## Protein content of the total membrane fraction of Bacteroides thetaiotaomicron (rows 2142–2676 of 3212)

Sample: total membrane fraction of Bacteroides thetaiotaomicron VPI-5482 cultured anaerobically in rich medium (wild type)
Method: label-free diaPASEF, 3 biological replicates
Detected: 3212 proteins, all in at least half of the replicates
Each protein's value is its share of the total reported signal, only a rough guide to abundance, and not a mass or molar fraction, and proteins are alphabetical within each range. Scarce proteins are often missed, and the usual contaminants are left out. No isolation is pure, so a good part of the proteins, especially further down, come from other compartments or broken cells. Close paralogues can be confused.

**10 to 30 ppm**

| Symbol | Name |
| --- | --- |
| argF' | N-succinylornithine carbamoyltransferase |
| aroA | 3-phosphoshikimate 1-carboxyvinyltransferase |
| bioC | Malonyl-[acyl-carrier protein] O-methyltransferase |
| BT_0065 | Alpha-galactosidase |
| BT_0070 | Transposase |
| BT_0074 | Peptidase S24/S26A/S26B/S26C domain-containing protein |
| BT_0082 | HNH endonuclease 5 domain-containing protein |
| BT_0106 | Riboflavin biosynthesis protein RibD-like protein |
| BT_0116 | Arsenical pump-driving ATPase |
| BT_0167 | DUF86 domain-containing protein |
| BT_0176 | DUF4375 domain-containing protein |
| BT_0185 | Stress responsive A/B barrel domain-like protein |
| BT_0189 | DUF4974 domain-containing protein |
| BT_0192 | Cell surface protein |
| BT_0206 | SusC homolog |
| BT_0207 | SusD homolog |
| BT_0209 | DUF5003 domain-containing protein |
| BT_0215 | Iron uptake regulatory protein |
| BT_0217 | Nitroreductase-like protein |
| BT_0223 | Two-component system response regulator |
| BT_0234 | Putative transposase |
| BT_0241 | DUF3244 domain-containing protein |
| BT_0245 | ATP-dependent exonuclease sbcC |
| BT_0248 | RNA polymerase ECF-type sigma factor |
| BT_0249 | 5-methyltetrahydrofolate--homocysteine methyltransferase or methionine synthase |
| BT_0250 | Dihydroorotase (DHOase) |
| BT_0269 | SusD homolog |
| BT_0271 | DUF5007 domain-containing protein |
| BT_0272 | SusC homolog |
| BT_0273 | SusD homolog |
| BT_0275 | DUF5124 domain-containing protein |
| BT_0276 | Concanavalin A-like lectin/glucanase |
| BT_0277 | Coagulation factor 5/8 type, C-terminal |
| BT_0278 | Concanavalin A-like lectin/glucanase |
| BT_0281 | Putative DNA-binding protein |
| BT_0290 | Beta-galactosidase |
| BT_0294 | Carboxypeptidase regulatory region |
| BT_0299 | Cation efflux system (AcrB/AcrD/AcrF family) |
| BT_0301 | ATP-binding transport protein natA (Na+ ABC transporter) |
| BT_0309 | Dihydrolipoyl dehydrogenase |
| BT_0319 | SusD/RagB family nutrient-binding outer membrane lipoprotein |
| BT_0326 | Putative RNA polymerase ECF-type sigma factor |
| BT_0345 | Outer membrane protein beta-barrel domain-containing protein |
| BT_0384 | Glycosyltransferase family 4 protein |
| BT_0386 | Putative F420H2-dehydrogenase |
| BT_0388 | Galactoside O-acetyltransferase |
| BT_0389 | Putative galactoside acetyltransferase |
| BT_0433 | Putative xylose repressor |
| BT_0436 | Arabinose-proton symporter |
| BT_0438 | Alpha-N-acetylglucosaminidase |
| BT_0444 | Lipoprotein |
| BT_0461 | Beta-galactosidase |
| BT_0481 | Polysaccharide export outer membrane protein |
| BT_0508 | ABC transporter ATP-binding protein |
| BT_0515 | Terminal quinol oxidase, subunit, putative (DoxD-like) |
| BT_0519 | Protein with hemerythrin HHE cation binding region |
| BT_0520 | Transcriptional regulator |
| BT_0521 | Putative acetyl transferase |
| BT_0532 | Anthranilate synthase component I |
| BT_0535 | Iron-containing alcohol dehydrogenase |
| BT_0543 | Glutamine synthetase |
| BT_0558 | Mannose-1-phosphate guanylyltransferase |
| BT_0562 | Putative ABC transporter ATP-binding protein |
| BT_0564 | Putative ABC transporter permease protein |
| BT_0581 | Putative acetyltransferase, GNAT family |
| BT_0582 | Transcriptional regulator PadR-like protein |
| BT_0596 | Putative transcriptional regulator |
| BT_0612 | Putative aminotransferase |
| BT_0636 | Putative transcriptional regulator |
| BT_0640 | Fe-S oxidoreductases family 2 |
| BT_0647 | Thiamine phosphate pyrophosphorylase |
| BT_0659 | Uncharacterized protein |
| BT_0661 | 6-bladed beta-propeller |
| BT_0673 | NADP(H) oxidoreductase |
| BT_0674 | Carboxynorspermidine/carboxyspermidine decarboxylase |
| BT_0679 | Cation efflux system protein czcB |
| BT_0680 | Cation efflux system protein czcA |
| BT_0682 | Two-component system response regulator |
| BT_0684 | Putative long-chain-fatty-acid--CoA ligase |
| BT_0688 | cAMP-binding domain (Catabolite gene activator) transcriptional regulator |
| BT_0697 | Putative phosphatase/phosphohexomutase |
| BT_0701 | Putative ATPase/kinase |
| BT_0702 | Chloramphenicol acetyltransferase (CAT-III) |
| BT_0722 | Lysine exporter LysO family protein |
| BT_0729 | Transcriptional regulator |
| BT_0732 | Two-component system response regulator |
| BT_0744 | 2-amino-4-hydroxy-6-hydroxymethyldihydropteridine pyrophosphokinase |
| BT_0750 | Probable two-component system response regulator |
| BT_0753 | Putative anti-sigma factor |
| BT_0754 | SusC homolog |
| BT_0755 | SusD homolog |
| BT_0770 | YhcH/YjgK/YiaL family protein |
| BT_0773 | Alpha-amylase 3 |
| BT_0781 | DUF169 domain-containing protein |
| BT_0790 | Phosphomethylpyrimidine kinase |
| BT_0797 | Transcriptional regulator, ArsR family |
| BT_0826 | Putative FHA domain protein |
| BT_0843 | Transmembrane protein |
| BT_0846 | DUF5640 domain-containing protein |
| BT_0860 | Putative ABC transporter ATP-binding protein |
| BT_0865 | Putative chitobiase |
| BT_0866 | SusD homolog |
| BT_0867 | SusC homolog |
| BT_0876 | Putative deiminase |
| BT_0877 | Ferredoxin domain containing protein |
| BT_0888 | AMP nucleosidase |
| BT_0902 | DNA-binding protein |
| BT_0923 | Putative periplasmic protein |
| BT_0928 | Two-component system response regulator |
| BT_0944 | Uncharacterized protein |
| BT_0946 | Uncharacterized protein |
| BT_0952 | Uncharacterized protein |
| BT_0969 | Tetratricopeptide repeat protein |
| BT_0976 | Putative transport protein |
| BT_1009 | DHOdehase |
| BT_1016 | Conserved protein with a conserved patatin-like phospholipase domain |
| BT_1032 | Alpha-1,2-mannosidase family protein |
| BT_1035 | Coagulation factor 5/8 type, C-terminal |
| BT_1057 | Putative exonuclease |
| BT_1077 | Putative aspartate aminotransferase |
| BT_1079 | Acetyltransferase |
| BT_1085 | Putative lipoprotein |
| BT_1087 | Putative xylanase |
| BT_1090 | AraC-type transcription regulator |
| BT_1099 | Putative arginase |
| BT_1114 | Putative exporter protein |
| BT_1135 | GNAT family N-acetyltransferase |
| BT_1142 | Concanavalin A-like lectin/glucanase |
| BT_1172 | DNA primase/helicase |
| BT_1179 | Glycosyltransferase, family 8 |
| BT_1180 | Glycoside transferase family 4 |
| BT_1191 | Outer membrane protein beta-barrel domain-containing protein |
| BT_1193 | MATE family efflux transporter |
| BT_1201 | Putative yadS-like transmembrane protein |
| BT_1202 | UDP-N-acetylglucosamine 2-epimerase |
| BT_1212 | Outer membrane efflux protein |
| BT_1213 | Periplasmic component of efflux system |
| BT_1240 | Leucine-rich repeat domain-containing protein |
| BT_1267 | Outer membrane protein |
| BT_1278 | RNA polymerase ECF-type sigma factor |
| BT_1313 | L-Ala-D/L-Glu epimerase |
| BT_1316 | Putative NADH dehydrogenase/NAD(P)H nitroreductase |
| BT_1318 | Signaling protein without kinase domain |
| BT_1320 | Phosphate-specific transport system accessory protein PhoU |
| BT_1370 | NAD dependent nucleotide-diphosphate-sugar epimerase |
| BT_1382 | Putative protease |
| BT_1383 | Oxidoreductase, aldo/keto reductase |
| BT_1393 | 4-carboxymuconolactone decarboxylase |
| BT_1411 | Methylated-DNA--protein-cysteine methyltransferase |
| BT_1412 | Iron-sulfur flavoprotein |
| BT_1437 | Glycerate kinase family protein |
| BT_1464 | Putative acetyltransferase, (GNAT) family |
| BT_1465 | Putative ABC transporter permease |
| BT_1480 | DUF3805 domain-containing protein |
| BT_1484 | AAA-ATPase_like domain-containing protein |
| BT_1492 | Tyrosine phenol-lyase |
| BT_1498 | Adenine DNA glycosylase |
| BT_1510 | Rpn family recombination-promoting nuclease/putative transposase |
| BT_1517 | HU-HIG domain-containing protein |
| BT_1525 | Putative phosphatidylinositol-3-phosphatase |
| BT_1540 | Transcriptional regulator |
| BT_1542 | Putative pyridine nucleotide-disulfide oxidoreductase |
| BT_1550 | Putative petidase |
| BT_1556 | DUF4858 domain-containing protein |
| BT_1569 | Transmembrane protein |
| BT_1570 | TonB-dependent receptor-like protein |
| BT_1575 | Putative dehydrogenase |
| BT_1580 | Lactoylglutathione lyase |
| BT_1581 | DUF3592 domain-containing protein |
| BT_1587 | GCN5-related N-acetyltransferase |
| BT_1598 | Putative two-component system sensor histidine kinase |
| BT_1599 | BexA, membrane protein |
| BT_1602 | Putative Tn5 transposase |
| BT_1624 | Putative secreted sulfatase |
| BT_1627 | Beta-N-acetylhexosaminidase |
| BT_1629 | DUF5006 domain-containing protein |
| BT_1632 | Chitinase |
| BT_1646 | Glycoside transferase family 2 |
| BT_1648 | Glycoside transferase family 2 |
| BT_1665 | DUF4286 family protein |
| BT_1668 | TonB_C domain-containing protein |
| BT_1673 | Thiamine biosynthesis protein, putative |
| BT_1699 | AAA family ATPase |
| BT_1700 | AAA-ATPase_like domain-containing protein |
| BT_1707 | Putative nucleotidyltransferase |
| BT_1730 | dTDP-4-dehydrorhamnose reductase |
| BT_1735 | Chromate transport protein |
| BT_1771 | Putative cell surface protein |
| BT_1773 | SusD homolog |
| BT_1774 | SusC homolog |
| BT_1775 | Galactose-binding-like protein |
| BT_1796 | Carbohydrate-binding domain-containing protein |
| BT_1815 | Low-specificity L-threonine aldolase |
| BT_1828 | Conserved protein, with a weak D-galactarate dehydratase/altronate hydrolase domain |
| BT_1844 | Transcriptional regulator, putative iron uptake regulation protein |
| BT_1848 | DNA helicase |
| BT_1852 | Cysteine synthase |
| BT_1855 | Putative methyl transferase |
| BT_1871 | Retaining alpha-galactosidase |
| BT_1873 | Endo-arabinase |
| BT_1877 | RNA polymerase ECF-type sigma factor |
| BT_1881 | Purine nucleoside phosphorylase |
| BT_1883 | Putative alpha-1,6-mannanase |
| BT_1907 | Putative RNA polymerase sigma factor RpoS |
| BT_1918 | Choline-sulfatase |
| BT_1940 | DUF3991 domain-containing protein |
| BT_1957 | DUF4465 domain-containing protein |
| BT_1963 | Putative transcriptional regulator |
| BT_1974 | Metallopeptidase family M24, putative Xaa-Pro dipeptidase |
| BT_2000 | Putative transport protein |
| BT_2007 | TsaD domain-containing protein |
| BT_2012 | ATP-binding protein |
| BT_2017 | Glucose-1-phosphate thymidylyltransferase |
| BT_2042 | tRNA and rRNA cytosine-C5-methylase |
| BT_2048 | Dihydrofolate reductase |
| BT_2057 | Uncharacterized protein |
| BT_2071 | Isocitrate dehydrogenase |
| BT_2072 | Aconitate hydratase A |
| BT_2073 | Putative helicase |
| BT_2087 | Uncharacterized protein |
| BT_2096 | Putative transcriptional regulator |
| BT_2101 | Putative transmembrane cation efflux protein |
| BT_2105 | Putative alpha-1,2-mannosidase |
| BT_2109 | Galactose-binding-like protein |
| BT_2112 | Beta-glucanase |
| BT_2134 | Putative HD superfamily hydrolase |
| BT_2144 | Putative oxidoreductase |
| BT_2156 | Putative sugar phosphate isomerase/epimerase |
| BT_2164 | MarR family transcriptional regulator |
| BT_2167 | Tetracycline resistance protein TetQ |
| BT_2168 | Heme chaperone HemW |
| BT_2182 | DUF1349 domain-containing protein |
| BT_2193 | Peptidase S26A, signal peptidase |
| BT_2195 | SusD homolog |
| BT_2198 | RNA polymerase ECF-type sigma factor |
| BT_2207 | t(6)A37 threonylcarbamoyladenosine biosynthesis protein TsaE |
| BT_2215 | Putative transmembrane protein |
| BT_2219 | Spi protease inhibitor domain-containing protein |
| BT_2226 | Transcriptional regulator |
| BT_2235 | Uncharacterized protein |
| BT_2278 | Lipoprotein, putative |
| BT_2279 | Putative ribose phosphate pyrophosphokinase |
| BT_2319 | DUF3575 domain-containing protein |
| BT_2341 | Uncharacterized protein |
| BT_2367 | Acyltransferase |
| BT_2373 | DUF3858 domain-containing protein |
| BT_2374 | DUF3857 domain-containing protein |
| BT_2377 | Cation efflux pump |
| BT_2382 | Putative cardiolipin synthetase |
| BT_2418 | START-like domain-containing protein |
| BT_2435 | MarR family transcriptional regulator |
| BT_2436 | Putative secreted tripeptidyl aminopeptidase |
| BT_2460 | SusD homolog |
| BT_2474 | Cytochrome c biogenesis protein ccsA |
| BT_2476 | Cytochrome c domain-containing protein |
| BT_2478 | Thiol oxidoreductase |
| BT_2491 | Transmembrane protein |
| BT_2507 | Uncharacterized protein |
| BT_2509 | Putative transcriptional regulator |
| BT_2513 | Fido domain-containing protein |
| BT_2553 | AAA-ATPase_like domain-containing protein |
| BT_2559 | SusD homolog |
| BT_2560 | SusC homolog |
| BT_2562 | Putative RNA polymerase ECF-type sigma factor |
| BT_2567 | Putative permease |
| BT_2650 | NYN domain-containing protein |
| BT_2657 | Putative lipoprotein |
| BT_2659 | DUF3868 domain-containing protein |
| BT_2664 | Putative phosphate ABC transporter, phosphate-binding component |
| BT_2665 | TonB |
| BT_2679 | Putative ion-channel protein, putative oxidoreductase |
| BT_2695 | Uncharacterized protein |
| BT_2743 | Putative aminopeptidase |
| BT_2759 | DUF2795 domain-containing protein |
| BT_2760 | Corrinoid adenosyltransferase |
| BT_2770 | FHA domain-containing protein |
| BT_2771 | Non-specific serine/threonine protein kinase |
| BT_2772 | PPM-type phosphatase domain-containing protein |
| BT_2781 | Putative mannose-1-phosphate guanylyltransferase |
| BT_2782 | Long-chain-fatty-acid--CoA ligase |
| BT_2783 | Transcriptional regulator |
| BT_2800 | Putative amidophosphoribosyl-transferase |
| BT_2802 | Uncharacterized protein |
| BT_2806 | SusD homolog |
| BT_2811 | Alkyl hydroperoxide reductase subunit F |
| BT_2823 | BACON domain-containing protein |
| BT_2899 | Uncharacterized protein |
| BT_2910 | Transcriptional regulator |
| BT_2915 | Putative secreted protein |
| BT_2923 | Two-component system sensor histidine kinase/response regulator, hybrid (One-component system) |
| BT_2944 | Putative UDP-N-acetylglucosamine 2-epimerase |
| BT_2949 | Putative alpha-1,6-mannanase |
| BT_2965 | DUF4998 domain-containing protein |
| BT_2966 | Galactose-binding like protein |
| BT_2981 | Uncharacterized protein |
| BT_2998 | DUF4450 domain-containing protein |
| BT_3000 | T5orf172 domain-containing protein |
| BT_3004 | SWIM Zn-finger domain protein |
| BT_3007 | D-alanyl-D-alanine dipeptidase |
| BT_3010 | RNA polymerase ECF-type sigma factor |
| BT_3011 | Putative anti-sigma factor |
| BT_3012 | SusC homolog |
| BT_3013 | SusD homolog |
| BT_3016 | TonB-dependent receptor |
| BT_3023 | Alkaline phosphatase |
| BT_3024 | SusC homolog |
| BT_3025 | SusD homolog |
| BT_3029 | Na+/glucose symporter |
| BT_3037 | RNA polymerase ECF-type sigma factor |
| BT_3040 | Putative DNA-binding protein |
| BT_3043 | Putative xylanase |
| BT_3044 | DUF4361 domain-containing protein |
| BT_3047 | NHL repeat containing protein |
| BT_3052 | Transcriptional regulator |
| BT_3071 | Thioesterase family-like protein |
| BT_3074 | Phosphoesterase, PA-phosphatase |
| BT_3079 | CotH protein |
| BT_3089 | SusD homolog |
| BT_3102 | SusD homolog |
| BT_3110 | Uncharacterized protein |
| BT_3120 | MAC/Perforin domain protein |
| BT_3122 | Transcriptional regulator |
| BT_3141 | DUF3408 domain-containing protein |
| BT_3144 | Uncharacterized protein |
| BT_3145 | Uncharacterized protein |
| BT_3149 | Immunity protein 17 |
| BT_3153 | Putative DNA-binding protein |
| BT_3158 | Galactose-binding-like protein |
| BT_3165 | tRNA/rRNA methyltransferase |
| BT_3166 | DUF4294 domain-containing protein |
| BT_3168 | Putative Fe-S oxidoreductase |
| BT_3188 | Uncharacterized protein |
| BT_3189 | Uncharacterized protein |
| BT_3259 | DUF3836 domain-containing protein |
| BT_3269 | RNA polymerase ECF-type sigma factor |
| BT_3270 | Putative anti-sigma factor |
| BT_3275 | Zinc-dependent metalloprotease |
| BT_3280 | SusD homolog |
| BT_3286 | Phospholipase/Carboxylesterase |
| BT_3295 | DUF4973 domain-containing protein |
| BT_3301 | Putative alpha-1,6-mannanase |
| BT_3305 | Fructokinase |
| BT_3335 | Carb-bd_dom_fam9 domain-containing protein |
| BT_3343 | Putative phenylacetic acid degradation protein |
| BT_3345 | SusD homolog |
| BT_3346 | SusC homolog |
| BT_3347 | Quinoprotein amine dehydrogenase |
| BT_3352 | Haloacid dehalogenase-like hydrolase |
| BT_3376 | Nucleotide sugar transaminase |
| BT_3392 | Nitroreductase |
| BT_3399 | Putative zinc protease |
| BT_3432 | AAA-ATPase_like domain-containing protein |
| BT_3437 | MACPF domain-containing protein |
| BT_3473 | DUF4973 domain-containing protein |
| BT_3474 | SusD homolog |
| BT_3475 | SusC homolog |
| BT_3476 | IPT/TIG domain-containing protein |
| BT_3490 | Putative ATPase |
| BT_3507 | DUF4973 domain-containing protein |
| BT_3532 | Aldose 1-epimerase |
| BT_3536 | DUF2059 domain-containing protein |
| BT_3538 | Uncharacterized protein |
| BT_3548 | ATPase |
| BT_3576 | Putative ribokinase |
| BT_3590 | Alpha-N-acetylglucosaminidase |
| BT_3591 | DUF4855 domain-containing protein |
| BT_3606 | Sugar-proton symporter |
| BT_3609 | Transcriptional regulator |
| BT_3618 | ATPase |
| BT_3619 | Putative transmembrane protein |
| BT_3642 | Transporter |
| BT_3650 | Putative lemA protein |
| BT_3695 | Putative DNA repair protein |
| BT_3720 | Aminotransferase |
| BT_3728 | Riboflavin biosynthesis protein RibD |
| BT_3734 | Oxidoreductase |
| BT_3749 | Putative anti-sigma factor |
| BT_3750 | SusC homolog |
| BT_3751 | SusC homolog |
| BT_3800 | Two-component system sensor histidine kinase/response regulator, hybrid (One-component system) |
| BT_3803 | Putative zinc protease |
| BT_3822 | Transmembrane protein |
| BT_3885 | Putative phosphohydrolase, Icc family |
| BT_3889 | Subtilisin-like serine protease |
| BT_3891 | Exodeoxyribonuclease 7 small subunit |
| BT_3897 | Putative thiol:disulfide interchange protein DsbE |
| BT_3913 | DUF5034 domain-containing protein |
| BT_3930 | SPOR domain-containing protein |
| BT_3938 | ATP-dependent DNA helicase recQ |
| BT_3942 | Thioesterase superfamily protein |
| BT_3943 | YrdC-like domain-containing protein |
| BT_3948 | DHH domain-containing protein |
| BT_3963 | Glycoside hydrolase family 92 |
| BT_3965 | Putative alpha-1,2-mannosidase |
| BT_3966 | Two-component system response regulator |
| BT_3989 | Uncharacterized protein |
| BT_3997 | Transcriptional regulator |
| BT_4036 | Uncharacterized protein |
| BT_4046 | AAA-ATPase_like domain-containing protein |
| BT_4052 | Putative ABC transporter ATP-binding protein |
| BT_4056 | Lipoprotein |
| BT_4057 | Two-component system sensor histidine kinase |
| BT_4073 | Alpha-1,2-mannosidase, putative |
| BT_4083 | DUF4361 domain-containing protein |
| BT_4084 | DUF5005 domain-containing protein |
| BT_4088 | SusC homolog |
| BT_4090 | SusC homolog |
| BT_4094 | Glycosidase |
| BT_4104 | DNA helicase |
| BT_4124 | Two-component system sensor histidine kinase/response regulator, hybrid (One-component system) |
| BT_4130 | Putative helicase |
| BT_4131 | Putative haloacid dehalogenase-like hydrolase |
| BT_4135 | SusC homolog |
| BT_4155 | Pectate lyase |
| BT_4167 | Fasciclin domain protein |
| BT_4185 | Xylosidase/arabinosidase |
| BT_4215 | Shikimate 5-dehydrogenase |
| BT_4236 | Two-component system sensor histidine kinase/response regulator, hybrid (One-component system) |
| BT_4240 | APH domain-containing protein |
| BT_4243 | Glycosyl hydrolase family 109 protein 1 |
| BT_4244 | Peptidase M60 domain-containing protein |
| BT_4245 | DUF1735 domain-containing protein |
| BT_4248 | Putative anti-sigma factor |
| BT_4258 | 5-formyltetrahydrofolate cyclo-ligase |
| BT_4289 | Putative hemolysin secretion protein |
| BT_4299 | Putative cell surface protein |
| BT_4307 | Putative glycogen synthase |
| BT_4311 | Glucose/galactose transporter |
| BT_4328 | Ribosomal RNA small subunit methyltransferase E |
| BT_4329 | BFN domain-containing protein |
| BT_4335 | Outer membrane lipoprotein-sorting protein |
| BT_4355 | RNA polymerase ECF-type sigma factor |
| BT_4358 | SusD homolog |
| BT_4359 | Alpha-N-acetylglucosaminidase |
| BT_4390 | B3_4 domain-containing protein |
| BT_4391 | Putative metalloendopeptidase |
| BT_4395 | O-GlcNAcase BT_4395 |
| BT_4407 | Concanavalin A-like lectin/glucanase |
| BT_4419 | Uncharacterized protein |
| BT_4436 | Bacterial Ig-like, group 2 |
| BT_4460 | SusC homolog |
| BT_4463 | Phosphatidate cytidylyltransferase |
| BT_4464 | CDP-diacylglycerol--glycerol-3-phosphate 3-phosphatidyltransferase-related protein |
| BT_4477 | Putative ATP-dependent DNA helicase |
| BT_4482 | Radical SAM core domain-containing protein |
| BT_4497 | Nitrous oxide-stimulated promoter family protein |
| BT_4504 | UPF0056 inner membrane protein |
| BT_4509 | HEPN domain-containing protein |
| BT_4517 | Type I site-specific deoxyribonuclease |
| BT_4520 | Putative type I restriction enzyme S.BthVORF4518AP |
| BT_4530 | ATP-dependent DNA helicase recG |
| BT_4531 | ABC-three component systems C-terminal domain-containing protein |
| BT_4532 | Uncharacterized protein |
| BT_4553 | NAD-dependent epimerase/dehydratase |
| BT_4554 | Purine nucleoside phosphorylase II |
| BT_4569 | Putative transmembrane protein |
| BT_4598 | L-selectin |
| BT_4601 | Histone-like bacterial DNA-binding protein |
| BT_4605 | BIG2 domain-containing protein |
| BT_4617 | Integrase |
| BT_4626 | Uncharacterized protein |
| BT_4627 | Site-specific DNA-methyltransferase (adenine-specific) |
| BT_4632 | Putative galactose oxidase |
| BT_4633 | SusD homolog |
| BT_4634 | SusC homolog |
| BT_4635 | Putative anti-sigma factor |
| BT_4636 | RNA polymerase ECF-type sigma factor |
| BT_4650 | Voltage-gated chloride channel protein |
| BT_4676 | Putative periplasmic protein |
| BT_4682 | Glycoside hydrolase family 95 |
| BT_4696 | GNAT family N-acetyltransferase |
| BT_4700 | Isochorismate synthase |
| BT_4703 | Chloromuconate cycloisomerase |
| BT_4705 | RNA polymerase ECF-type sigma factor |
| BT_4709 | Glycoside hydrolase family 18 |
| BT_4716 | Redox-sensitive transcriptional activator |
| BT_4717 | Integral membrane protein, putative permease |
| BT_4722 | RNA polymerase sigma factor |
| BT_4723 | Putative anti-sigma factor |
| BT_4725 | SusD homolog |
| BT_4741 | Uncharacterized protein |
| BT_p548213 | Transmembrane protein |
| BT_p548214 | Transmembrane protein |
| BT_p548215 | TraM-like |
| BT_p548227 | DUF3575 domain-containing protein |
| BT_p548230 | Uncharacterized protein |
| BT_p548234 | DNA resolvase |
| BT_p548235 | Fido domain-containing protein |
| BT_p548236 | Exo-poly-alpha-D-galacturonosidase |
| cobB | NAD-dependent protein deacylase |
| ddl | D-alanine--D-alanine ligase |
| dtd | D-aminoacyl-tRNA deacylase |
| dxr | 1-deoxy-D-xylulose 5-phosphate reductoisomerase |
| folD | Bifunctional protein FolD |
| glaB | Alpha-1,3-galactosidase B |
| gpmA2 | 2,3-bisphosphoglycerate-dependent phosphoglycerate mutase 2 |
| hcp | Hydroxylamine reductase |
| hisA | 1-(5-phosphoribosyl)-5-[(5-phosphoribosylamino)methylideneamino] imidazole-4-carboxamide isomerase |
| hisH | Imidazole glycerol phosphate synthase subunit HisH |
| ispD | 2-C-methyl-D-erythritol 4-phosphate cytidylyltransferase |
| ispE | 4-diphosphocytidyl-2-C-methyl-D-erythritol kinase |
| ispF | 2-C-methyl-D-erythritol 2,4-cyclodiphosphate synthase |
| ispH | 4-hydroxy-3-methylbut-2-enyl diphosphate reductase |
| kdsB | 3-deoxy-manno-octulosonate cytidylyltransferase |
| kduI1 | 4-deoxy-L-threo-5-hexosulose-uronate ketol-isomerase 1 |
| lipA | Lipoyl synthase |
| metAA | Homoserine O-acetyltransferase |
| mnmA2 | tRNA-specific 2-thiouridylase MnmA 2 |
| mnmA3 | tRNA-specific 2-thiouridylase MnmA 3 |
| msrA | Multifunctional fusion protein |
| murA | UDP-N-acetylglucosamine 1-carboxyvinyltransferase |
| murF | UDP-N-acetylmuramoyl-tripeptide--D-alanyl-D-alanine ligase |
| panC | Pantothenate synthetase |
| pdxH | Pyridoxine/pyridoxamine 5'-phosphate oxidase |
| pgl | 6-phosphogluconolactonase |
| ppk | Polyphosphate kinase |
| prmA | Ribosomal protein L11 methyltransferase |
| proA | Gamma-glutamyl phosphate reductase |
| purU | Formyltetrahydrofolate deformylase |
| pyrD | Dihydroorotate dehydrogenase B (NAD(+)), catalytic subunit |
| pyrF | Orotidine 5'-phosphate decarboxylase |
| recF | DNA replication and repair protein RecF |
| recR | Recombination protein RecR |
| ribH | 6,7-dimethyl-8-ribityllumazine synthase |
| rlmH | Ribosomal RNA large subunit methyltransferase H |
| ruvA | Holliday junction branch migration complex subunit RuvA |
| sbcD | Nuclease SbcCD subunit D |
| tadA | tRNA-specific adenosine deaminase |
| trmB | tRNA (guanine-N(7)-)-methyltransferase |
| trmD | tRNA (guanine-N(1)-)-methyltransferase |
| trpF | N-(5'-phosphoribosyl)anthranilate isomerase |
| truA | tRNA pseudouridine synthase A |
| uxaB | Altronate oxidoreductase |
| xerC | Tyrosine recombinase XerC |
| xylA | Xylose isomerase |